Schizosaccharomyces pombe Mitochondrial acidic protein mam33 (SPBC776.07)

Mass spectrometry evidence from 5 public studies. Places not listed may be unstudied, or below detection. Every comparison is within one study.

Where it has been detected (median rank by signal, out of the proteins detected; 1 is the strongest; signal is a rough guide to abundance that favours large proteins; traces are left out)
- cultured cells — #670 of 1800 (4 studies, 560 to 2100)

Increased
- phosphate-free medium for 12 h vs before starvation, in Schizosaccharomyces pombe whole-cell lysates: 1.4x
- phosphate-free medium for 24 h vs before starvation, in Schizosaccharomyces pombe whole-cell lysates: 1.8x